== Drosophila melanogaster Coiled-coil domain-containing protein 25 (Dmel\CG4593) ==

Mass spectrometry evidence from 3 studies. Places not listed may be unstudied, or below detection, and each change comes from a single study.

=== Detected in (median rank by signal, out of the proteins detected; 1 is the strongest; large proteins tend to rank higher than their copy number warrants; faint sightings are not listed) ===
larva [#1400 of 5000 (1 study)]
prepupa [#2200 of 6900 (1 study)]
testis [#2800 of 5700 (1 study)]

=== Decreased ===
P. entomophila infection (16 h) vs uninfected — dissected guts of adult female Drosophila melanogaster — 1.7× (n=5)